# espR Nucleoid-associated protein EspR, Mycobacterium tuberculosis

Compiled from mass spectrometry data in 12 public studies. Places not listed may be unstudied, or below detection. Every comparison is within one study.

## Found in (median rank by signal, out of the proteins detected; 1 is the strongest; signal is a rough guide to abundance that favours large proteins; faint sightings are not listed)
  cultured cells | no. 190 of 2000 (11 studies, middle half 150 to 330)

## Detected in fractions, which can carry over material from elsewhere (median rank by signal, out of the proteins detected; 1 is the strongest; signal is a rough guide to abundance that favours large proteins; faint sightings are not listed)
  cultured cells, culture medium | no. 100 of 760 (2 studies, 47 to 160)

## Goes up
  acid stress pH 4.5 vs pH 6.5 [culture filtrate of Mycobacterium tuberculosis clinical isolate S169 cultures]: 3.5x (n=3)

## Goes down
  corramycin (0.125x MIC, 5 d) vs DMSO [Mycobacterium tuberculosis H37Ra cells grown in 7H9 medium with OADC]: 1.7x (n=4)